Title: Mus musculus Na(+)/H(+) exchange regulatory cofactor NHE-RF1 (Slc9a3r1)

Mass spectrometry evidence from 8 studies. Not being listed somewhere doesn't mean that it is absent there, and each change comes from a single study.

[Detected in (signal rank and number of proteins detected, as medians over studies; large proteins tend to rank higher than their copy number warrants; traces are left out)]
sciatic nerve	#1000 of 6800 (2 studies)
paw skin	#1200 of 6900 (2 studies, 1100 to 1200)
Hepa 1-6 cells	#1100 of 4500 (1 study)
Pfa1 embryonic fibroblasts	#1400 of 2800 (1 study)

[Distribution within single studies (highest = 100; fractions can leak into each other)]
dorsal root ganglion 100, dorsal spinal cord 67, sciatic nerve 61, paw skin 46

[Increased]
Ndufs4 knockout vs non-targeting control [allograft tumors of mouse melanoma cells grown in C57BL/6 mice]: 1.3x (n=4)

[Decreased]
DEN-induced tumor vs saline-treated liver [mitochondria isolated from liver of adult C3H/HeJ mice]: 3.1x (n=8)
DEN-induced tumor vs nontumor tissue of DEN-treated mice [mitochondria isolated from liver of adult C3H/HeJ mice]: 2.1x (n=9)
MYC-driven hepatocellular carcinoma (MYC on) vs normal liver (MYC off) [liver of LAP-tTA/tetO-MYC mice]: 3.8x (n=9)

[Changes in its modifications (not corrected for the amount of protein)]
S286 phosphorylation (UID114283): 1 Gy X-rays vs unirradiated, 4 h after irradiation [mouse IB10 embryonic stem cells]: 1.5x higher (n=6)
T288 phosphorylation (UID137604): 1 Gy X-rays vs unirradiated, 4 h after irradiation [mouse IB10 embryonic stem cells]: 1.7x higher (n=6)